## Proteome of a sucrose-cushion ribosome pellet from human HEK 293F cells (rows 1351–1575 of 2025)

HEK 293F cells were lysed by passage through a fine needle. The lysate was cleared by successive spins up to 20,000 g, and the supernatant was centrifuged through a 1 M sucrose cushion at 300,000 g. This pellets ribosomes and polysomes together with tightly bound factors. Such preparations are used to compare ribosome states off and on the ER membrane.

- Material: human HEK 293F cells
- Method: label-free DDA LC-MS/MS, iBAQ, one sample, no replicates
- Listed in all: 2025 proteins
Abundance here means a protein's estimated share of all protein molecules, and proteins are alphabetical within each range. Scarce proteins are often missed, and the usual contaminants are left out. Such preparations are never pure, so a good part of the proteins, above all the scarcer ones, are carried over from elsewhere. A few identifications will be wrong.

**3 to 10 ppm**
L-aminoadipate-semialdehyde dehydrogenase-phosphopantetheinyl transferase (AASDHPPT) [Q9NRN7]: annotated in: cytoplasm and cytosol; Abl interactor 2 (ABI2) [Q9NYB9]: annotated in: cytoplasm and nucleus; Apoptotic chromatin condensation inducer in the nucleus (ACIN1) [Q9UKV3]: annotated in: nucleus and nucleoplasm; A disintegrin and metalloproteinase with thrombospondin motifs 1 (ADAMTS1) [Q9UHI8]: annotated in: secreted and extracellular space; Adenylosuccinate lyase (ADSL) [P30566]; 1-acyl-sn-glycerol-3-phosphate acyltransferase alpha (AGPAT1) [Q99943]: annotated in: endoplasmic reticulum; Neuroblast differentiation-associated protein AHNAK (AHNAK) [Q09666]: annotated in: nucleus; Aflatoxin B1 aldehyde reductase member 2 (AKR7A2) [O43488]: annotated in: mitochondrion and Golgi; Ankyrin-2 (ANK2) [A0A5F9ZI65]; Ankyrin repeat and KH domain-containing protein 1 (ANKHD1) [Q8IWZ3]: annotated in: cytoplasm.
Annexin A1 (ANXA1) [P04083]: annotated in: nucleus and cytoplasm; Annexin A7 (ANXA7) [P20073]; Brefeldin A-inhibited guanine nucleotide-exchange protein 1 (ARFGEF1) [Q9Y6D6]: annotated in: cytoplasm and perinuclear region; Rho GTPase-activating protein 17 (ARHGAP17) [Q68EM7]: annotated in: membrane and cytoplasm; ADP-ribosylation factor-like protein 8A (ARL8A) [Q96BM9]: annotated in: late endosome membrane and lysosome; Calcium-transporting ATPase type 2C member 1 (ATP2C1) [P98194]: annotated in: Golgi; V-type proton ATPase subunit F (ATP6V1F) [Q16864]: annotated in: cytoplasmic vesicle and secretory vesicle; Pre-mRNA-splicing factor SPF27 (BCAS2) [O75934]: annotated in: nucleus and nucleolus; Golgi-resident adenosine 3',5'-bisphosphate 3'-phosphatase (BPNT2) [Q9NX62]: annotated in: Golgi; Cysteine--tRNA ligase, cytoplasmic (CARS1) [P49589]: annotated in: cytoplasm.
Cystathionine beta-synthase (CBS) [P35520]: annotated in: cytoplasm and nucleus; G2/mitotic-specific cyclin-B1 (CCNB1) [P14635]: annotated in: cytoplasm and nucleus; Cyclin-dependent kinase 11A (CDK11A/CDK11B) [Q9UQ88]: annotated in: cytoplasm and nucleus; Cyclin-dependent kinase 2 (CDK2) [P24941]: annotated in: cytoplasm and cytoskeleton; CDKN2A-interacting protein (CDKN2AIP) [Q9NXV6]: annotated in: nucleus and nucleoplasm; Chromodomain-helicase-DNA-binding protein 1-like (CHD1L) [Q86WJ1]: annotated in: nucleus and chromosome; Clathrin interactor 1 (CLINT1) [Q14677]: annotated in: cytoplasm and perinuclear region; Clustered mitochondria protein homolog (CLUH) [A0A494C0R8]; CCR4-NOT transcription complex subunit 6 (CNOT6) [Q9ULM6]: annotated in: cytoplasm and nucleus; Coilin (COIL) [P38432]: annotated in: nucleus and cajal body.
Collagen alpha-1(II) chain (COL2A1) [P02458]: annotated in: secreted and extracellular space; COP9 signalosome complex subunit 4 (COPS4) [Q9BT78]: annotated in: cytoplasm and nucleus; Copine-3 (CPNE3) [O75131]: annotated in: nucleus and cytoplasm; Carnitine O-palmitoyltransferase 2, mitochondrial (CPT2) [P23786]: annotated in: mitochondrion; Carnitine O-acetyltransferase (CRAT) [P43155]: annotated in: endoplasmic reticulum and peroxisome; Crk-like protein (CRKL) [P46109]; Casein kinase I isoform delta (CSNK1D/CSNK1E) [P48730]: annotated in: cytoplasm and nucleus; Cytoplasmic FMR1-interacting protein 1 (CYFIP1) [Q7L576]: annotated in: cytoplasm and perinuclear region; Acyl-CoA-binding protein (DBI) [P07108]: annotated in: endoplasmic reticulum and Golgi; DDRGK domain-containing protein 1 (DDRGK1) [Q96HY6]: annotated in: endoplasmic reticulum.
ATP-dependent RNA helicase DDX39A (DDX39A) [O00148]: annotated in: nucleus and cytoplasm; ATP-dependent RNA helicase DDX55 (DDX55) [Q8NHQ9]: annotated in: nucleus and nucleoplasm; Protein DEK (DEK) [P35659]: annotated in: nucleus; Deoxyribose-phosphate aldolase (DERA) [Q9Y315]: annotated in: cytoplasm and cytoplasmic granule; Delta(24)-sterol reductase (DHCR24) [Q15392]: annotated in: endoplasmic reticulum and Golgi; Diablo IAP-binding mitochondrial protein (DIABLO) [Q9NR28]: annotated in: mitochondrion and cytoplasm; Divergent protein kinase domain 2A (DIPK2A) [Q8NDZ4]: annotated in: cytoplasmic vesicle and copi-coated vesicle; Disks large homolog 3 (DLG3) [Q92796]; Dynein axonemal assembly factor 10 (DNAAF10) [Q96MX6]: annotated in: dynein axonemal particle; DnaJ homolog subfamily A member 3, mitochondrial (DNAJA3) [Q96EY1]: annotated in: mitochondrion and cytoplasm.
Dedicator of cytokinesis protein 1 (DOCK1) [Q14185]: annotated in: cytoplasm and membrane; Protein DOP1B (DOP1B) [Q9Y3R5]: annotated in: early endosome membrane and Golgi; Thymidylate kinase (DTYMK) [P23919]; Cytoplasmic dynein 1 intermediate chain 2 (DYNC1I2) [Q13409]: annotated in: cytoplasm and cytoskeleton; Cytoplasmic dynein 2 heavy chain 1 (DYNC2H1) [Q8NCM8]: annotated in: cytoplasm and cytoskeleton; Endothelin-converting enzyme 1 (ECE1) [P42892]: annotated in: cell membrane; Egl nine homolog 1 (EGLN1) [Q9GZT9]: annotated in: cytoplasm and nucleus; General transcription and DNA repair factor IIH helicase subunit XPD (ERCC2) [P18074]: annotated in: nucleus and cytoplasm; Extended synaptotagmin-2 (ESYT2) [A0FGR8]: annotated in: cell membrane and endoplasmic reticulum; Fumarylacetoacetase (FAH) [P16930].
Protein FAM193B (FAM193B) [Q96PV7]: annotated in: cytoplasm and nucleus; Farnesyl pyrophosphate synthase (FDPS) [P14324]: annotated in: cytoplasm; NADPH:adrenodoxin oxidoreductase, mitochondrial (FDXR) [P22570]: annotated in: mitochondrion; Peptidyl-prolyl cis-trans isomerase FKBP5 (FKBP5) [Q13451]: annotated in: cytoplasm and nucleus; Protein furry homolog (FRY) [Q5TBA9]: annotated in: cytoplasm and cytoskeleton; Frataxin, mitochondrial (FXN) [Q16595]: annotated in: mitochondrion and cytoplasm; Lysosomal alpha-glucosidase (GAA) [P10253]: annotated in: lysosome; Glutamyl-tRNA(Gln) amidotransferase subunit B, mitochondrial (GATB) [O75879]: annotated in: mitochondrion; ATPase GET3 (GET3) [O43681]: annotated in: cytoplasm and endoplasmic reticulum; Elongation factor G, mitochondrial (GFM1) [Q96RP9]: annotated in: mitochondrion.
Glyoxalase domain-containing protein 4 (GLOD4) [Q9HC38]: annotated in: mitochondrion; GMP synthase [glutamine-hydrolyzing] (GMPS) [P49915]: annotated in: cytoplasm and cytosol; Guanine nucleotide-binding protein G(s) subunit alpha isoforms XLas (GNAS) [Q5JWF2]: annotated in: cell membrane and apical cell membrane; Golgin subfamily B member 1 (GOLGB1) [Q14789]: annotated in: Golgi; Golgi SNAP receptor complex member 1 (GOSR1) [O95249]: annotated in: Golgi; GPN-loop GTPase 1 (GPN1) [Q9HCN4]: annotated in: cytoplasm and nucleus; Glycogen synthase kinase-3 beta (GSK3B) [P49841]: annotated in: cytoplasm and nucleus; General transcription factor IIH subunit 1 (GTF2H1) [P32780]: annotated in: nucleus; Hydroxyacylglutathione hydrolase, mitochondrial (HAGH) [Q16775]: annotated in: mitochondrion and cytoplasm; HBS1-like protein (HBS1L) [Q9Y450]: annotated in: cytoplasm.
Helicase-like transcription factor (HLTF) [Q14527]: annotated in: cytoplasm and nucleus; Inhibitor of Bruton tyrosine kinase (IBTK) [Q9P2D0]: annotated in: cytoplasm and membrane; Interferon-induced protein with tetratricopeptide repeats 5 (IFIT5) [Q13325]: annotated in: cell projection and ruffle membrane; Scaffold protein ILK (ILK) [Q13418]: annotated in: cell junction and focal adhesion; Integrin-linked kinase-associated serine/threonine phosphatase 2C (ILKAP) [Q9H0C8]: annotated in: cytoplasm; Importin-5 (IPO5) [O00410]: annotated in: cytoplasm and nucleus; Kinesin light chain 1 (KLC1) [Q07866]: annotated in: cell projection and growth cone; Kelch domain-containing protein 4 (KLHDC4) [Q8TBB5]; Ragulator complex protein LAMTOR2 (LAMTOR2) [Q9Y2Q5]: annotated in: late endosome membrane and lysosome; Leucine--tRNA ligase, mitochondrial (LARS2) [Q15031]: annotated in: mitochondrion.
Legumain (LGMN) [Q99538]: annotated in: lysosome; Protein ERGIC-53 (LMAN1) [P49257]: annotated in: endoplasmic reticulum and Golgi; Protein LTV1 homolog (LTV1) [Q96GA3]: annotated in: cytoplasm; Leucine zipper protein 1 (LUZP1) [Q86V48]: annotated in: cytoplasm and cytoskeleton; Melanoma-associated antigen D2 (MAGED2) [Q9UNF1]; Microtubule-associated protein 1S (MAP1S) [Q66K74]: annotated in: nucleus and cytoplasm; Mitogen-activated protein kinase kinase kinase 20 (MAP3K20) [Q9NYL2]: annotated in: cytoplasm and nucleus; Mitogen-activated protein kinase 1 (MAPK1) [P28482]: annotated in: cytoplasm and cytoskeleton; Malonyl-CoA-acyl carrier protein transacylase, mitochondrial (MCAT) [Q8IVS2]: annotated in: mitochondrion; NADP-dependent malic enzyme (ME1) [P48163]: annotated in: cytoplasm.
Mediator of RNA polymerase II transcription subunit 1 (MED1) [Q15648]: annotated in: nucleus; Mediator of RNA polymerase II transcription subunit 16 (MED16) [Q9Y2X0]: annotated in: nucleus; Mediator of RNA polymerase II transcription subunit 17 (MED17) [Q9NVC6]: annotated in: nucleus; Mediator of RNA polymerase II transcription subunit 23 (MED23) [Q9ULK4]: annotated in: nucleus; Large ribosomal subunit protein mL38 (MRPL38) [Q96DV4]: annotated in: mitochondrion; Small ribosomal subunit protein uS15m (MRPS15) [P82914]: annotated in: mitochondrion; Small ribosomal subunit protein uS2m (MRPS2) [Q9Y399]: annotated in: mitochondrion; Small ribosomal subunit protein bS6m (MRPS6) [P82932]: annotated in: mitochondrion; DNA mismatch repair protein Msh6 (MSH6) [P52701]: annotated in: nucleus and chromosome; Metaxin-2 (MTX2) [O75431]: annotated in: mitochondrion.
H/ACA ribonucleoprotein complex non-core subunit NAF1 (NAF1) [Q96HR8]: annotated in: cytoplasm and nucleus; N-acetylneuraminate-9-phosphate synthase (NANS) [Q9NR45]; Nicastrin (NCSTN) [Q92542]: annotated in: membrane and cytoplasmic vesicle membrane; NADH dehydrogenase [ubiquinone] 1 alpha subcomplex subunit 6 (NDUFA6) [P56556]: annotated in: mitochondrion; Serine/threonine-protein kinase Nek7 (NEK7/NEK6) [Q8TDX7]: annotated in: nucleus and cytoplasm; Negative elongation factor C/D (NELFCD) [Q8IXH7]: annotated in: nucleus; Negative elongation factor E (NELFE) [P18615]: annotated in: nucleus and chromosome; NF-kappa-B-repressing factor (NKRF) [O15226]: annotated in: nucleus and nucleolus; Notchless protein homolog 1 (NLE1) [Q9NVX2]: annotated in: nucleus and nucleolus; Polynucleotide 5'-hydroxyl-kinase NOL9 (NOL9) [Q5SY16]: annotated in: nucleus and nucleolus.
Nucleolar protein 58 (NOP58) [Q9Y2X3]: annotated in: nucleus and nucleolus; Nuclear protein localization protein 4 homolog (NPLOC4) [Q8TAT6]: annotated in: cytoplasm and cytosol; NSFL1 cofactor p47 (NSFL1C) [Q9UNZ2]: annotated in: nucleus and Golgi; Nuclear pore complex protein Nup153 (NUP153) [P49790]: annotated in: nucleus and nuclear pore complex; Nuclear pore glycoprotein p62 (NUP62) [P37198]: annotated in: nucleus and nuclear pore complex; 2'-5'-oligoadenylate synthase 3 (OAS3) [Q9Y6K5]: annotated in: cytoplasm and nucleus; Opioid growth factor receptor (OGFR) [Q9NZT2]: annotated in: cytoplasm and nucleus; Oxysterol-binding protein 1 (OSBP) [P22059]: annotated in: cytoplasm and cytosol; Ubiquitin thioesterase OTUB1 (OTUB1) [Q96FW1]: annotated in: cytoplasm; Mitochondrial inner membrane protein OXA1L (OXA1L) [Q15070]: annotated in: mitochondrion.
Succinyl-CoA:3-ketoacid coenzyme A transferase 1, mitochondrial (OXCT1) [P55809]: annotated in: mitochondrion; Poly(A) polymerase alpha (PAPOLA) [P51003]: annotated in: cytoplasm and nucleus; Poly(A) polymerase gamma (PAPOLG) [Q9BWT3]: annotated in: nucleus; Phosphoribosylformylglycinamidine synthase (PFAS) [O15067]: annotated in: cytoplasm; ATP-dependent 6-phosphofructokinase, muscle type (PFKM) [P08237]: annotated in: cytoplasm; ATP-dependent 6-phosphofructokinase, platelet type (PFKP) [Q01813]: annotated in: cytoplasm; Phosphatidylinositol-binding clathrin assembly protein (PICALM) [Q13492]: annotated in: cell membrane and membrane; GPI-anchor transamidase component PIGT (PIGT) [Q969N2]: annotated in: endoplasmic reticulum; Phosphatidylinositol transfer protein beta isoform (PITPNB) [P48739]: annotated in: Golgi and endoplasmic reticulum; Phosphomevalonate kinase (PMVK) [Q15126]: annotated in: cytoplasm and cytosol.
GDP-fucose protein O-fucosyltransferase 1 (POFUT1) [Q9H488]: annotated in: endoplasmic reticulum; Polymerase delta-interacting protein 2 (POLDIP2) [Q9Y2S7]: annotated in: mitochondrion and nucleus; Amidophosphoribosyltransferase (PPAT) [Q06203]; Phosphopantothenate--cysteine ligase (PPCS) [Q9HAB8]; Peptidyl-prolyl cis-trans isomerase D (PPID) [Q08752]: annotated in: cytoplasm and nucleus; Peptidyl-prolyl cis-trans isomerase-like 4 (PPIL4) [Q8WUA2]: annotated in: nucleus; Serine/threonine-protein phosphatase 2A 56 kDa regulatory subunit delta isoform (PPP2R5D) [Q14738]: annotated in: cytoplasm and nucleus; Serine/threonine-protein phosphatase 4 regulatory subunit 2 (PPP4R2) [Q9NY27]: annotated in: cytoplasm and cytoskeleton; Serine/threonine-protein phosphatase 4 regulatory subunit 3A (PPP4R3A) [Q6IN85]: annotated in: cytoplasm and cytoskeleton; Lysosomal thioesterase PPT2 (PPT2) [A0A0G2JH76].
Lysosomal Pro-X carboxypeptidase (PRCP) [P42785]: annotated in: lysosome; 5'-AMP-activated protein kinase catalytic subunit alpha-2 (PRKAA2/PRKAA1) [P54646]: annotated in: cytoplasm and nucleus; 26S proteasome regulatory subunit 6B (PSMC4) [P43686]: annotated in: cytoplasm and nucleus; 26S proteasome non-ATPase regulatory subunit 8 (PSMD8) [P48556]; Proteasome activator complex subunit 3 (PSME3) [P61289]: annotated in: nucleus and cytoplasm; Prostaglandin reductase 1 (PTGR1) [Q14914]: annotated in: cytoplasm; Tyrosine-protein phosphatase non-receptor type 23 (PTPN23) [Q9H3S7]: annotated in: nucleus and cytoplasm; Receptor-type tyrosine-protein phosphatase F (PTPRF) [P10586]: annotated in: membrane; Dihydropteridine reductase (QDPR) [P09417]; Ras-related protein Rab-34 (RAB34) [Q9BZG1]: annotated in: cytoplasm and Golgi.
Ras-related protein Rab-8B (RAB8B) [Q92930]: annotated in: cell membrane and cytoplasmic vesicle; DNA repair protein RAD50 (RAD50) [Q92878]: annotated in: nucleus and chromosome; RNA-binding protein 15 (RBM15) [Q96T37]: annotated in: nucleus and nucleoplasm; Mitochondrial Rho GTPase 2 (RHOT2) [Q8IXI1]: annotated in: mitochondrion; Serine/threonine-protein kinase RIO2 (RIOK2) [Q9BVS4]: annotated in: cytoplasm; Ribonuclease H1 (RNASEH1) [O60930]: annotated in: cytoplasm; Replication protein A 32 kDa subunit (RPA2) [P15927]: annotated in: nucleus and pml body; Ribonucleoside-diphosphate reductase large subunit (RRM1) [P23921]: annotated in: cytoplasm; Lysine-specific demethylase RSBN1L (RSBN1L) [Q6PCB5]: annotated in: nucleus; Reticulon-1 (RTN1) [Q16799]: annotated in: endoplasmic reticulum and Golgi.
Reticulon-3 (RTN3) [O95197]: annotated in: endoplasmic reticulum and Golgi; Scaffold attachment factor B2 (SAFB2) [Q14151]: annotated in: cytoplasm and nucleus; Deoxynucleoside triphosphate triphosphohydrolase SAMHD1 (SAMHD1) [Q9Y3Z3]: annotated in: nucleus and chromosome; Lysosome membrane protein 2 (SCARB2) [Q14108]: annotated in: lysosome; Secernin-1 (SCRN1) [Q12765]: annotated in: cytoplasm; 45 kDa calcium-binding protein (SDF4) [Q9BRK5]: annotated in: Golgi and cytoplasm; Protein transport protein Sec23B (SEC23B) [Q15437]: annotated in: cytoplasmic vesicle and copii-coated vesicle membrane; Translocation protein SEC62 (SEC62) [Q99442]: annotated in: endoplasmic reticulum; Translocation protein SEC63 homolog (SEC63) [Q9UGP8]: annotated in: endoplasmic reticulum; Nucleoporin SEH1 (SEH1L) [Q96EE3]: annotated in: chromosome and centromere.
SH3 domain-containing protein 19 (SH3D19) [Q5HYK7]: annotated in: cytoplasm and nucleus; Mitochondrial carnitine/acylcarnitine carrier protein (SLC25A20) [O43772]: annotated in: mitochondrion; Long-chain fatty acid transport protein 4 (SLC27A4) [Q6P1M0]: annotated in: endoplasmic reticulum; Equilibrative nucleoside transporter 1 (SLC29A1) [Q99808]: annotated in: basolateral cell membrane and apical cell membrane; Proton-coupled zinc antiporter SLC30A1 (SLC30A1) [Q9Y6M5]: annotated in: cell membrane and basolateral cell membrane; Glucose-6-phosphate exchanger SLC37A4 (SLC37A4) [O43826]: annotated in: endoplasmic reticulum; SNW domain-containing protein 1 (SNW1) [Q13573]: annotated in: nucleus; Sorting nexin-17 (SNX17) [Q15036]: annotated in: cytoplasm and early endosome; Serine/arginine-rich splicing factor 4 (SRSF4) [Q08170]: annotated in: nucleus; Inactive C-alpha-formylglycine-generating enzyme 2 (SUMF2) [Q8NBJ7]: annotated in: endoplasmic reticulum.
Serine/threonine-protein kinase TAO1 (TAOK1) [Q7L7X3]: annotated in: cytoplasm; F-box-like/WD repeat-containing protein TBL1XR1 (TBL1XR1/TBL1Y/TBL1X) [Q9BZK7]: annotated in: nucleus; Tudor domain-containing protein 3 (TDRD3) [Q9H7E2]: annotated in: cytoplasm and nucleus; Testin (TES) [Q9UGI8]: annotated in: cytoplasm and cell junction; Transferrin receptor protein 1 (TFRC) [P02786]: annotated in: cell membrane and melanosome; Triokinase/FMN cyclase (TKFC) [Q3LXA3]; non-specific serine/threonine protein kinase (TLK2) [J3QLK5]; Trimeric intracellular cation channel type B (TMEM38B) [Q9NVV0]: annotated in: endoplasmic reticulum; Transmembrane protein 70, mitochondrial (TMEM70) [Q9BUB7]: annotated in: mitochondrion; Lamina-associated polypeptide 2, isoform alpha (TMPO) [P42166]: annotated in: nucleus and chromosome.
Target of Myb1 membrane trafficking protein (TOM1) [O60784]: annotated in: cytoplasm and endosome membrane; Torsin-1A-interacting protein 2 (TOR1AIP2) [Q8NFQ8]: annotated in: endoplasmic reticulum and nucleus; Nucleoprotein TPR (TPR) [P12270]: annotated in: nucleus and nuclear pore complex; Activating signal cointegrator 1 (TRIP4) [Q15650]: annotated in: nucleus and cytoplasm; tRNA (uracil-5-)-methyltransferase homolog A (TRMT2A) [Q8IZ69]: annotated in: cytoplasm and cytosol; Tubulin beta-3 chain (TUBB3) [Q13509]: annotated in: cytoplasm and cytoskeleton; Gamma-tubulin complex component 4 (TUBGCP4) [Q9UGJ1]: annotated in: cytoplasm and cytoskeleton; UDP-N-acetylhexosamine pyrophosphorylase (UAP1) [Q16222]: annotated in: cytoplasm and cytosol; Ubiquitin-like domain-containing CTD phosphatase 1 (UBLCP1) [Q8WVY7]: annotated in: nucleus; Ubiquilin-1 (UBQLN1) [Q9UMX0]: annotated in: cytoplasm and nucleus.
Ubiquilin-4 (UBQLN4) [Q9NRR5]: annotated in: nucleus and cytoplasm; Ubiquitin carboxyl-terminal hydrolase isozyme L5 (UCHL5) [Q9Y5K5]: annotated in: cytoplasm and nucleus; Regulator of nonsense transcripts 2 (UPF2) [Q9HAU5]: annotated in: cytoplasm and perinuclear region; Unconventional prefoldin RPB5 interactor 1 (URI1) [O94763]: annotated in: nucleus and cytoplasm; Uroporphyrinogen decarboxylase (UROD) [P06132]: annotated in: cytoplasm and cytosol; Vacuolar protein sorting-associated protein 16 homolog (VPS16) [Q9H269]: annotated in: late endosome membrane and lysosome; Actin nucleation-promoting factor WASL (WASL) [O00401]: annotated in: cytoplasm and cytoskeleton; WD repeat-containing protein 18 (WDR18) [Q9BV38]: annotated in: nucleus and nucleolus; WD repeat domain phosphoinositide-interacting protein 3 (WDR45B) [Q5MNZ6]: annotated in: preautophagosomal structure and lysosome; WD repeat-containing protein 70 (WDR70) [Q9NW82].
Exportin-T (XPOT) [O43592]: annotated in: nucleus and cytoplasm; Zinc finger CCCH domain-containing protein 11A (ZC3H11A) [O75152]: annotated in: nucleus; Zinc finger CCCH domain-containing protein 14 (ZC3H14) [Q6PJT7]: annotated in: nucleus and cytoplasm; Zinc finger CCCH domain-containing protein 8 (ZC3H8) [Q8N5P1]: annotated in: nucleus; Zinc finger protein 318 (ZNF318) [Q5VUA4]: annotated in: nucleus.